Title: Homo sapiens PODN (Podocan)

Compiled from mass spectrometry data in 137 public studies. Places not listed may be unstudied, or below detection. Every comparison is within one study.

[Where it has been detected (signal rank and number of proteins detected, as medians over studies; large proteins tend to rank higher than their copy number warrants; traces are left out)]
- small airway; #31 of 2600 (1 study)
- honeycomb cyst airway; #180 of 3500 (1 study)
- alveolar type 2 epithelial cells; #180 of 2600 (1 study)
- dermis; #280 of 1800 (2 studies, 240 to 320)
- inner limiting membrane; #220 of 670 (1 study)
- epiretinal membrane; #300 of 1200 (1 study)
- pancreatic stroma; #680 of 5300 (1 study)
- pancreatic tumor stroma; #440 of 1900 (1 study)
- exocrine pancreas parenchyma; #860 of 5900 (1 study)
- trigeminal ganglion; #560 of 2300 (1 study)
- meninges; #660 of 3100 (1 study)
- thoracic aorta; #1000 of 6800 (1 study)
- synovial membrane; #1000 of 7000 (1 study)
- temporal artery; #810 of 4200 (1 study)
- ovary; #640 of 2300 (1 study)
- carotid atherosclerotic plaque; #990 of 4400 (1 study)
- carotid artery; #700 of 2200 (1 study)
- skin; #890 of 3400 (9 studies, middle half 840 to 1600)
- anus; #780 of 2600 (1 study)
- mitral valve; #860 of 3000 (1 study)
- aortic valve; #1000 of 3800 (1 study)
- pancreatic tumor; #1600 of 7600 (3 studies, 870 to 1700)
- visceral adipose tissue; #900 of 2400 (2 studies, 890 to 910)
- occipital artery; #1200 of 4200 (1 study)
- breast; #1200 of 4200 (4 studies, 310 to 2700)
- bile duct; #1400 of 4600 (1 study)
- subcutaneous adipose tissue; #1500 of 4800 (2 studies)
- cultured adipocytes; #1700 of 6000 (1 study)
- gastric tumor stroma; #920 of 1500 (1 study)
- urinary bladder; #1700 of 4600 (1 study)
- seminal vesicle; #1100 of 1800 (1 study)
- breast tumor; #1600 of 3900 (4 studies, 830 to 3100)
- lung; #2100 of 5800 (5 studies, 1200 to 5300)
- iPSC-derived cardioids; #1900 of 4600 (1 study)
- femoral artery; #1800 of 3600 (1 study)
- thyroid gland; #1900 of 4100 (2 studies, 1700 to 2100)
- muscle-tendon tissue; #1700 of 3000 (1 study)
- prostate; #1500 of 2500 (2 studies, 1400 to 1700)
- skull bone marrow; #2000 of 4300 (1 study)
- skull; #1800 of 3300 (1 study)
- lung tumor; #2700 of 6800 (2 studies, 1800 to 3600)
- nasal mucosa; #2100 of 4000 (1 study)
- olfactory mucosa; #1900 of 3300 (1 study)
- midbrain organoids; #2600 of 6300 (1 study)
- skeletal muscle; #2100 of 3800 (4 studies, 1600 to 3300)
- liver metastasis; #2900 of 7000 (1 study)
- kidney; #2800 of 6400 (1 study)
- interventricular septum; #2600 of 5400 (1 study)
- valve interstitial cells; #3100 of 7600 (1 study)
- melanoma; #2800 of 6100 (2 studies, 2500 to 3100)
- left ventricle; #2800 of 6200 (3 studies, 2100 to 4200)
- dermal fibroblasts; #2800 of 6200 (4 studies, 1600 to 4300)
- pancreatic neuroendocrine neoplasm; #3100 of 7000 (1 study)
- lymphoma cell lines; #3600 of 9100 (1 study)
- gingival fibroblasts (Homo sapiens with Human alphaherpesvirus 1); #2800 of 5200 (1 study)
- liver; #2800 of 4700 (7 studies, 1800 to 4200)
- pancreatic islets; #3400 of 6900 (1 study)
- myocardium; #3200 of 6000 (1 study)
- synovial fibroblasts; #3300 of 6000 (1 study)
- right atrial appendage; #2700 of 3900 (1 study)
- right atrium; #3200 of 5200 (1 study)
- K562 cells; #3900 of 7800 (2 studies, 3200 to 4700)
- TT cells; #4100 of 8100 (1 study)
- left atrium; #3300 of 5300 (1 study)
- pleura; #3600 of 5500 (1 study)
- skin fibroblasts; #3600 of 5700 (3 studies, 2700 to 6000)
- soleus muscle; #3700 of 5800 (1 study)
- heart left ventricle; #4000 of 6800 (2 studies, 3000 to 5100)
- pancreas; #3900 of 6400 (1 study)
- colorectal tumor; #5000 of 10000 (1 study)
- blastocyst; #3900 of 5800 (1 study)
- anterior lens capsule; #3800 of 5500 (1 study)
- hepatic stellate cells; #4400 of 6400 (1 study)
- Merkel cell carcinoma xenograft tumor (Homo sapiens with Mus musculus); #5800 of 11000 (1 study)
- metastatic pancreatic ductal adenocarcinoma tumor; #4700 of 7000 (1 study)
- cholangiocytes; #5000 of 7500 (1 study)
- head and neck squamous cell carcinoma tumor; #6200 of 9200 (1 study)
- ovarian tumor; #6200 of 8900 (1 study)

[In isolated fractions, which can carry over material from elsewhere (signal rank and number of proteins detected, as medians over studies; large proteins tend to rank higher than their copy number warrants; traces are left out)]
- cancer-associated fibroblasts, culture medium; #80 of 440 (1 study)
- aortic valve, core matrisome extract; #170 of 740 (1 study)
- adipocytes, culture medium; #260 of 1600 (1 study)
- stem cells from human exfoliated deciduous teeth, culture medium; #300 of 2100 (1 study)
- ASC52telo cells, extracellular vesicles; #450 of 3700 (1 study)
- cardiac progenitor cells, extracellular vesicles; #290 of 1100 (1 study)
- iPSC-derived astrocytes, culture medium; #520 of 3100 (1 study)
- mesenchymal stromal cells, extracellular vesicles; #450 of 2200 (1 study)
- adipose-derived mesenchymal stromal cells, culture medium; #690 of 3700 (2 studies, 160 to 1200)

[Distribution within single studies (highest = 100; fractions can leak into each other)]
- white adipose tissue 100, stromal vascular fraction 48

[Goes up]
- doxycycline-induced EWSR1-FLI1 knockdown vs untreated, in human CHLA-10 Ewing sarcoma cells with doxycycline-inducible EWSR1-FLI1 shRNA: 1.7x (n=3)
- inflamed Crohn's disease vs non-IBD control, in colon mucosa from surgical resections of humans: 4.5x (n=8)
- conversion into adipocyte-like cells vs non-converted fibroblasts, in normal human dermal fibroblasts cultured in vitro: 3.6x (n=6)
- day 60 vs day 5 of maturation, cTnC D65A mutant, in human iPSC-derived cardiomyocytes: quantified only in D65A day 60 flat (n=3)
- CDS2 knockout vs control sgRNA, in human K562 leukemia cells: 2.3x (n=4)

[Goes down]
- gefitinib (48 h) vs untreated, both with control siRNA, in human A431 epidermoid carcinoma cells: 1.7x (n=3)
- HSL siRNA knockdown vs control GFP siRNA, in conditioned medium of human adipocytes differentiated in culture from adipose-derived stem cells: 2x (n=8)
- adrenocortical tumour vs normal adrenal tissue, in adrenal gland tissue from children: 4.1x (n=32)
- rosiglitazone vs solvent control, in adipocytes differentiated in culture from stromal vascular fraction cells of human subcutaneous adipose tissue: 2.4x (n=7)
- p53 signature vs FOXJ1-negative epithelium, in laser-microdissected epithelial cells from human fallopian tube lesions and high-grade serous carcinoma: 4.1x (n=5)
- HSV-1 RF (3 h) vs mock, in cytoplasmic fraction of primary human foreskin fibroblasts: 1.6x (n=3)
- HSV-1 infection 36 h vs 0 h, in human gingival fibroblasts cultured in vitro: 2.3x (n=3)
- HSV-1 infection 48 h vs 0 h, in human gingival fibroblasts cultured in vitro: 2.1x (n=3)
- HSV-1 infection 72 h vs 0 h, in human gingival fibroblasts cultured in vitro: 1.6x (n=3)
- iPSC 201B7 vs parental dermal fibroblasts, in human induced pluripotent stem cells 201B7 vs human dermal fibroblasts HDF1388 in culture: quantified only in Fibroblasts (n=3)
- hepatocellular carcinoma vs intrahepatic cholangiocarcinoma on normal liver, in fresh-frozen tumour tissue from patients with liver or bile duct cancers: 2.8x (n=6)
- 2 days after wounding vs 1 day after wounding, in full-thickness skin biopsies from leg wounds of healthy older adults: 1.4x (n=14)
- 7 days after wounding vs 1 day after wounding, in full-thickness skin biopsies from leg wounds of healthy older adults: 1.9x (n=14)

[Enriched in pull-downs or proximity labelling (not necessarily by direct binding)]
- nanoparticle set A enrichment vs no nanoparticles, in human cerebrospinal fluid peptides in the flow-through of mixed-mode anion exchange glycopeptide enrichment: 7.9x (n=2)
- nanoparticle set B enrichment vs no nanoparticles, in human cerebrospinal fluid peptides in the flow-through of mixed-mode anion exchange glycopeptide enrichment: 8.9x (n=2)

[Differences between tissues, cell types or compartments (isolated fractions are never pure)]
- primary adipocytes vs stromal vascular fraction, in Homo sapiens: 3.3x lower (n=7)
- CAF secretome vs colorectal cancer cell secretome, in Homo sapiens culture medium: 2.9x higher (n=9)
- P1 subpopulation vs unfractionated bulk sEVs, in Homo sapiens cardiac progenitor cells extracellular vesicles: 3.1x lower (n=4)
- P2 subpopulation vs unfractionated bulk sEVs, in Homo sapiens cardiac progenitor cells extracellular vesicles: 1.7x lower (n=4)
- P1 vs P2 subpopulation, in small extracellular vesicles from human cardiac progenitor cell cultures, SEC-separated: 1.6x lower (n=4)
- extracellular vesicle fraction vs soluble factor fraction, in serum-free conditioned medium of human MRC5 lung fibroblasts: 3.5x lower (n=5)
- islets vs exocrine tissue, non-pregnant, in Homo sapiens: 1.9x higher (n=6)
- stroma vs tumor epithelium, in Homo sapiens: 9.9x higher (n=15)
- fibroblast-like synoviocytes vs mesenchymal stromal cells, in Homo sapiens: 3.6x higher (n=5)
- whole adipose tissue vs stromal vascular fraction, in Homo sapiens: 2.2x higher (n=7)